Mus musculus Sorl1 (Sortilin-related receptor)

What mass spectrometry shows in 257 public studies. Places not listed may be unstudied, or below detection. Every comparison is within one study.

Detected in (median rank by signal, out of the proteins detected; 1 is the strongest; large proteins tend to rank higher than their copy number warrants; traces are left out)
- back skin dermis — no. 87 of 1900 (1 study)
- cerebrospinal fluid — no. 140 of 1100 (7 studies, 120 to 760)
- ear dermis — no. 240 of 2000 (1 study)
- Purkinje cells — no. 280 of 2600 (1 study)
- cortical astrocytes — no. 460 of 6500 (1 study)
- synovial fluid cells — no. 480 of 3100 (1 study)
- colon epithelium (Mus musculus with Citrobacter rodentium) — no. 700 of 6300 (1 study)
- podocytes — no. 850 of 7400 (1 study)
- urine — no. 480 of 2000 (1 study)
- bone marrow neutrophils — no. 810 of 4000 (3 studies, 430 to 1500)
- pancreatic epithelial cells — no. 940 of 5400 (1 study)
- colon epithelial cells — no. 1100 of 6800 (3 studies, 960 to 2000)
- spleen B cells — no. 1100 of 5900 (2 studies, 900 to 1300)
- B cells — no. 1200 of 6000 (3 studies, 780 to 1600)
- gastric epithelial cells — no. 1100 of 4400 (1 study)
- blood myeloid cells — no. 1400 of 6000 (1 study)
- activated B cells — no. 1700 of 7800 (2 studies, 650 to 2700)
- prefrontal cortex — no. 1500 of 5600 (4 studies, 880 to 1900)
- cerebral cortex — no. 1600 of 6600 (7 studies, 1000 to 4200)
- astrocytes — no. 1700 of 6800 (2 studies, 860 to 2500)
- thoracic aorta — no. 1800 of 7900 (1 study)
- cortical cultures — no. 1400 of 4200 (1 study)
- Hoxb8-derived neutrophils — no. 1300 of 3900 (1 study)
- dorsal root ganglion — no. 1900 of 7900 (3 studies, 590 to 2200)
- cortex — no. 1800 of 6700 (1 study)
- forebrain excitatory neurons — no. 1600 of 4700 (1 study)
- cortical cultures (Mus musculus with Human alphaherpesvirus 1) — no. 1500 of 4100 (1 study)
- bone marrow monocytes — no. 1500 of 4100 (1 study)
- lung neutrophils — no. 1600 of 4000 (2 studies, 1200 to 1900)
- thalamus — no. 2400 of 8800 (1 study)
- type II pneumocytes — no. 1000 of 1600 (1 study)
- mini-oocytes — no. 2100 of 6000 (1 study)
- hippocampal slice culture — no. 1200 of 1800 (1 study)
- cortico-hippocampal neurons — no. 1700 of 3800 (1 study)
- distal colon — no. 2200 of 6000 (1 study)
- stomach — no. 2600 of 7400 (2 studies, 560 to 4600)
- alveolar type 2 cells — no. 1900 of 3700 (1 study)
- cerebellum — no. 2300 of 5700 (8 studies, middle half 1900 to 2400)
- embryo head — no. 2700 of 7400 (1 study)
- blood progenitor cells — no. 2900 of 8300 (1 study)
- bone marrow — no. 2500 of 6200 (3 studies, 1200 to 4100)
- brain — no. 2500 of 5900 (31 studies, middle half 1500 to 3600)
- lineage-negative bone marrow cells — no. 2100 of 4000 (1 study)
- colon — no. 2900 of 7500 (5 studies, 2600 to 4300)
- forebrain — no. 2900 of 7600 (1 study)
- retina — no. 2900 of 7300 (3 studies, 1400 to 2900)
- dentate gyrus granule cell layer — no. 2100 of 3700 (1 study)
- hippocampal CA pyramidal cell layer — no. 2100 of 3800 (1 study)
- saliva — no. 1800 of 2700 (1 study)
- kidney — no. 2700 of 5900 (16 studies, middle half 2200 to 3900)
- pluripotent stem cells — no. 2900 of 7000 (1 study)
- hippocampus — no. 2600 of 5200 (25 studies, middle half 1900 to 2900)
- spermatocytes — no. 3000 of 7000 (1 study)
- mixed forebrain culture — no. 2000 of 3300 (1 study)
- pancreatic islets — no. 3400 of 8400 (3 studies, 2300 to 4400)
- bone marrow-derived macrophages — no. 3200 of 7800 (1 study)
- calvaria — no. 2500 of 4600 (1 study)
- olfactory bulb — no. 2600 of 4800 (2 studies, 1700 to 3500)
- embryonic stem cells — no. 2800 of 5500 (12 studies, middle half 2400 to 3500)
- cortical neurons (Mus musculus with West Nile virus) — no. 2600 of 4800 (1 study)
- lung — no. 3000 of 6400 (12 studies, middle half 2400 to 3900)
- proximal colon — no. 2900 of 5900 (1 study)
- lung fibroblasts — no. 3200 of 7100 (1 study)
- frontal cortex — no. 2900 of 5400 (2 studies, 2900 to 3000)
- pelvis — no. 3100 of 6100 (1 study)
- bone marrow inflammatory monocytes — no. 3300 of 6700 (1 study)
- embryonic cerebral cortex — no. 3200 of 6200 (2 studies, 3000 to 3300)
- striatum — no. 3600 of 7800 (3 studies, 1800 to 4700)
- sublingual gland — no. 2500 of 3900 (1 study)
- CD8+ T cells — no. 3400 of 6800 (4 studies, 2000 to 4200)
- forearm bone — no. 3300 of 6400 (1 study)
- gastruloids — no. 2900 of 5000 (1 study)
- LM3 cells — no. 3100 of 5800 (1 study)
- dentate gyrus — no. 2800 of 4700 (1 study)
- submandibular gland — no. 2600 of 3900 (1 study)
- ileum — no. 3200 of 6100 (1 study)
- naive CD4+ T cells — no. 2800 of 4500 (1 study)
- femur — no. 3300 of 6200 (1 study)
- hippocampal neurons — no. 3600 of 7300 (2 studies, 3000 to 4200)
- jejunum — no. 3700 of 7600 (2 studies, 2300 to 5200)
- cortical neurons — no. 3300 of 5900 (4 studies, 970 to 4400)
- neural retina — no. 3400 of 6200 (2 studies, 2800 to 3900)
- small intestine epithelium — no. 3000 of 4900 (1 study)
- glomerulus — no. 3400 of 6200 (2 studies, 2300 to 4500)
- BV-2 cells — no. 3600 of 7100 (2 studies, 2100 to 5200)
- preosteoclasts — no. 3300 of 5600 (1 study)
- spleen — no. 3300 of 5700 (8 studies, middle half 1800 to 3600)
- spinal cord macrophages — no. 4100 of 8400 (1 study)
- AML cells — no. 3400 of 5600 (1 study)
- cytotoxic T cells — no. 3500 of 5800 (2 studies, 3100 to 3800)
- Hoxb8-derived macrophages — no. 3300 of 5100 (2 studies, 2800 to 3700)
- nucleus accumbens — no. 3400 of 5400 (1 study)
- liver — no. 4000 of 7500 (4 studies, 2600 to 5400)
- intestinal epithelial cells — no. 4000 of 7300 (1 study)
- kidney tubules — no. 3700 of 6100 (2 studies, 3400 to 3900)
- naive CD8+ T cells — no. 3200 of 4700 (2 studies, 3000 to 3500)
- microglia — no. 4100 of 7400 (3 studies, 2000 to 4200)
- brain endothelial cells — no. 3900 of 6400 (2 studies, 3600 to 4300)
- small intestine — no. 4200 of 6900 (1 study)
- CD4+ T cells — no. 4300 of 7400 (3 studies, 2500 to 4600)
- mIMCD3 cells — no. 3800 of 5400 (1 study)
- splenic red pulp macrophages — no. 4200 of 6400 (1 study)
- primary neurons — no. 5100 of 9200 (1 study)
- testis — no. 5000 of 8600 (3 studies, 820 to 5500)
- hypothalamus — no. 4600 of 7100 (2 studies, 4300 to 4900)
- IMG microglial cells — no. 5100 of 8300 (1 study)
- brown adipose tissue — no. 5200 of 7900 (1 study)
- intestine — no. 5500 of 8000 (1 study)
- visceral adipose tissue — no. 6100 of 8700 (1 study)

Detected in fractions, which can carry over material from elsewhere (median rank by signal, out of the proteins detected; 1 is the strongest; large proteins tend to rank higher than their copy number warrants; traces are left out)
- embryonic stem cells, cell surface — no. 34 of 1000 (1 study)
- brain, membranes — no. 350 of 4300 (2 studies, 310 to 400)
- COPI vesicles — no. 130 of 560 (1 study)
- brain, extracellular vesicles — no. 480 of 2900 (2 studies, 410 to 550)
- kidney, integral membranes — no. 400 of 1700 (1 study)
- spleen, integral membranes — no. 520 of 2200 (1 study)
- astrocytes, culture medium — no. 730 of 3400 (1 study)
- forebrain, integral membranes — no. 570 of 1900 (1 study)
- bone marrow, membranes — no. 1200 of 8500 (1 study)
- lung, extracellular vesicles — no. 690 of 2600 (1 study)
- cerebral cortex, synaptosomes — no. 1100 of 4800 (1 study)
- hippocampus, synaptosomes — no. 1200 of 4800 (1 study)
- cerebral cortex, synaptoneurosomes — no. 1700 of 8600 (1 study)
- cerebral cortex, cytosol — no. 2400 of 8200 (1 study)

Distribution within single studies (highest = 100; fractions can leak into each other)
- brain 100, kidney 83, liver 30
- cerebellum 100, hippocampus 57, cerebral cortex 47
- brain 100, kidney 89, liver 54
- dorsal root ganglion 100, dorsal spinal cord 37, paw skin 7
- cerebellum 100, frontal cortex 53, hippocampus 50, tectum 48, down to striatum 37
- fractions of 4T1 cells: motile vesicles 100, 2800 g pellet 41, small extracellular vesicles 13, large extracellular vesicles 10, down to blebbisomes 7

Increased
- 4 weeks vs 1 week of age [brain of C57BL/6J mice]: 1.7× (n=9)
- PD184352 (2 uM) vs no inhibitor, both GP33-stimulated for 24 h [CD8 T cells sorted from lymph nodes of P14 TCR-transgenic mice after in vitro peptide stimulation]: 1.7× (n=3)
- day 4 neutrophils vs day 0 progenitors, control cells [neutrophils differentiated from mouse Hoxb8 cells for 4 days vs mouse Hoxb8 cell-derived progenitors, before differentiation]: 55× (n=3)
- Kdm5b knockout pool vs wild type [immortalized adult-derived mouse microglial (IMG) cells]: 1.5× (n=3)
- Kdm5b knockout pool vs wild type, both with 50 mM ethanol for 24 h [immortalized adult-derived mouse microglial (IMG) cells]: 1.7× (n=3)
- Kdm5b knockout pool vs wild type, both with interleukin-4 for 24 h [immortalized adult-derived mouse microglial (IMG) cells]: 1.7× (n=3)
- Pkd1nl/nl vs wild type [extracted fraction of kidneys from mice]: 3.7× (n=4)
- 32 °C vs 37 °C, both in 350 mOsm/l medium [quiescent primary lung fibroblasts from mice, grown to confluence in culture]: 2.1× (n=2)
- IgE and IL-33 vs untreated [cultured primary mouse mast cells]: 3.9× (n=4)
- IgE, IL-4 and IL-33 vs untreated [cultured primary mouse mast cells]: 1.7× (n=4)
- 4F mini-oocytes (day 21) vs in vivo fully grown oocytes [oocyte-like cells (mini-oocytes) induced in culture from mouse embryonic stem cells vs fully grown oocytes collected from ovaries of mice]: 3.5× (n=3)
- 8F mini-oocytes (day 21) vs in vivo fully grown oocytes [oocyte-like cells (mini-oocytes) induced in culture from mouse embryonic stem cells vs fully grown oocytes collected from ovaries of mice]: 2.8× (n=3)
- postnatal day 10 vs day 5 [oocytes isolated from mouse ovaries]: 2.3× (n=6)
- DMXAA (4 h) vs DMSO [serum-free conditioned medium of mouse RAW264.7 macrophage cells]: 2.9× (n=3)
- 4 weeks vs 1 week of age [spleen of C57BL/6J mice]: 2.5× (n=10)
- glutamatergic neuron-specific Fbxo7 knockout vs wild type [synaptic membrane fraction from striatum of mice]: 1.8× (n=3)
- cold (5 °C) vs thermoneutral (30 °C), 3 weeks [subcutaneous white adipose tissue of male C57BL/6J mice]: 1.6× (n=5)
- hypoxia vs normoxia, wild type [murine T cells]: 2.6× (n=4)

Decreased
- MYCi361 vs untreated, both activated [primary B cells from mouse lymph nodes]: 3.6× (n=3)
- activated vs naive [primary B cells from mouse lymph nodes]: 3.9× (n=3)
- LPS and IL-4 (24 h) vs naive [CD19+ B cells sorted from lymph nodes of adult C57BL/6 mice]: 1.7× (n=3)
- TLR9 ligand added vs none, in wild-type B cells stimulated with anti-IgM and anti-CD40 [splenic CD23+ B cells from mice, purified and stimulated in vitro]: 1.6× (n=4)
- TLR9 ligand added vs none, in Rock1 knockout B cells stimulated with anti-IgM and anti-CD40 [splenic CD23+ B cells from mice, purified and stimulated in vitro]: 1.6× (n=4)
- anti-CD40 (40 h) vs naive [B cells purified from lymph nodes of adult C57BL/6 mice]: 2× (n=3)
- anti-CD40 + IL-4 (40 h) vs naive [B cells purified from lymph nodes of adult C57BL/6 mice]: 4.2× (n=3)
- anti-IgM (40 h) vs naive [B cells purified from lymph nodes of adult C57BL/6 mice]: 3.4× (n=3)
- anti-IgM + anti-CD40 (40 h) vs naive [B cells purified from lymph nodes of adult C57BL/6 mice]: 7.7× (n=3); this study has 2 more such comparisons
- high-fat diet vs normal chow diet [interscapular brown adipose tissue of mice]: 2.5× (n=4)
- CD3/CD28 activation for 24 h vs non-stimulated, empty vector [primary CD4+ T cells from mice transduced with an empty vector]: 1.7× (n=4)
- CD3/CD28 activation for 48 h vs non-stimulated, empty vector [primary CD4+ T cells from mice transduced with an empty vector]: 1.6× (n=4)
- Ant2 knockout vs wild type [CD8 T cells from spleen of mice]: quantified only in Wild type (n=5)
- CD3/CD28 stimulation for 48 h vs not stimulated, Foxk1 knockout [CD8+ T cells from wild-type mice]: 2.4× (n=4)
- insulin glargine vs vehicle, in Atm knockout [cerebellum of adult mice]: 1.7× (n=3)
- Pex2 knockout vs control [cerebral cortex of 10-day-old mice]: 1.6× (n=5)
- A30P alpha-synuclein transgenic vs wild type, at 18 months of age [cerebrospinal fluid of mice]: 1.6× (n=6)
- 18 months vs 3 months of age, A30P transgenic [cerebrospinal fluid of mice]: 2.2× (n=6)
- cycloheximide vs none, during 4.5 h anti-CD3 restimulation, Usp30 knockout [in vitro activated cytotoxic T lymphocytes from mouse, maintained in IL-2]: 1.8× (n=4)
- 24 h of epiblast-like cell induction vs untreated [mouse embryonic stem cells (E14TG2a) differentiated towards epiblast-like cells]: 1.9× (n=4)
- 48 h of epiblast-like cell induction vs untreated [mouse embryonic stem cells (E14TG2a) differentiated towards epiblast-like cells]: 4.7× (n=4)
- 72 h of epiblast-like cell induction vs untreated [mouse embryonic stem cells (E14TG2a) differentiated towards epiblast-like cells]: 4× (n=4)
- XO vs XX wild type [female 1.8 XX mouse embryonic stem cells]: 2.3× (n=6)
- epiblast-like cells (48 h differentiation) vs naive embryonic stem cells, both wild type [epiblast-like cells differentiated for 48 h from mouse J1 embryonic stem cells vs naive mouse J1 embryonic stem cells cultured in 2i/LIF]: 2.2× (n=3)
- 48 h vs 0 h [mouse embryonic stem cell-derived gastruloids]: 3.8× (n=3)
- 72 h vs 0 h [mouse embryonic stem cell-derived gastruloids]: 2.9× (n=3)
- 96 h vs 0 h [mouse embryonic stem cell-derived gastruloids]: 4.6× (n=3)
- 120 h vs 0 h [mouse embryonic stem cell-derived gastruloids]: 1.6× (n=3)
- LPS (24 h) vs untreated, in Kdm5b knockout cells [immortalized adult-derived mouse microglial (IMG) cells]: 1.6× (n=3)
- differentiated enterocyte-like state (Wnt inhibition with IWP-2) vs crypt-like state (Wnt stimulation with CHIR99021) [mini-gut organoids grown from mouse Lgr5+ intestinal stem cells in Matrigel]: 1.6× (n=3)
- differentiated (Wnt inhibition, IWP-2) vs crypt-like (Wnt stimulation, CHIR99021) [mini-gut organoids grown in Matrigel from mouse Lgr5+ intestinal stem cells]: 1.7× (n=3)
- 4-hydroxytamoxifen-induced Wnk1 deletion vs ethanol [Wnk1 fl/- MLL-AF9 mouse leukaemia cells grown in culture]: 1.5× (n=4)
- postnatal day 15 vs day 10 [oocytes isolated from mouse ovaries]: 2.9× (n=6)
- iRhom1 knockout vs wild type [secretome of primary mouse neurons in culture]: 15× (n=6)
- Mfn2 knockout vs control, at 8 weeks [YFP-high sorted Purkinje neurons of mice]: 1.5× (n=3)
- Psmb7 knockout vs ROSA control knockout, untreated [RAW264.7-Dox-Cas9 mouse macrophage cells with Cas9 induced by doxycycline]: 1.9× (n=3)
- Psmb7 knockout vs ROSA control knockout, both stimulated with LPS [RAW264.7-Dox-Cas9 mouse macrophage cells with Cas9 induced by doxycycline]: 1.9× (n=3)
- early pachytene vs zygotene spermatocytes [sorted male germ cells from mouse testis]: 13× (n=3)
- fluvastatin pre-treatment vs none, both LPS + IL-4 in cholesterol-free medium [splenic B cells from adult C57BL/6J mice]: 1.6× (n=4)
- cholesterol-free vs normal medium, both LPS + IL-4 [splenic B cells from adult C57BL/6J mice]: 1.6× (n=4)
- smooth muscle-specific LRP1 knockout vs wild type [superior mesenteric artery of 14-week-old mice]: quantified only in wild type (n=4)
- proximal tubule megalin deletion vs Cre-negative control, before cardiac arrest and CPR [24 h urine collections from adult LRP2(fl/fl);apoE-Cre mice]: 3× (n=2)
- IL-1β and IL-23 (psoriatic) vs IL-7 alone (homeostatic) [in vitro-expanded IL-17-producing γδ T cells from mouse lymph nodes]: 2.5× (n=12)

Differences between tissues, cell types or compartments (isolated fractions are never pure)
- MoVes vs small EVs [extracellular vesicles from mouse 4T1 breast cancer cells]: 8.6× higher (n=3)
- MoVes vs large EVs [extracellular vesicles from mouse 4T1 breast cancer cells]: 8.7× higher (n=3)
- isolated brain endothelial cells vs full brain tissue [Mus musculus]: 1.9× lower (n=4)
- cerebellum vs frontal cortex [Mus musculus]: 1.8× higher (n=8)
- GFP-positive interneurons vs GFP-negative cells, both sham [Mus musculus]: 3.1× higher (n=6)
- dorsal spinal cord vs dorsal root ganglia [Mus musculus]: 2.7× lower (n=6)
- RFP-positive vs reporter-negative cells [FACS-sorted cells from mouse embryonic stem cell-derived gastruloids]: quantified only in RFP-positive (n=3)
- liver vs brain [Mus musculus]: 3.4× lower (n=2)
- liver vs brain [Mus musculus]: 1.9× lower (n=2)
- nucleus vs cytosol [mouse neural stem cells]: 1.6× higher (n=4)
- thymus vs spleen [Mus musculus]: quantified only in spleen (n=3)

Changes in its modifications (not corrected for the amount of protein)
- T1460 O-GalNAc glycosylation (O88307): Galnt3 knockout vs wild type [submandibular gland of six-month-old female mice]: 3.4× higher (n=2)
- T1460 O-GalNAc glycosylation (O88307): Galnt3 knockout vs wild type [submandibular gland of six-month-old male mice]: 6.8× higher (n=2)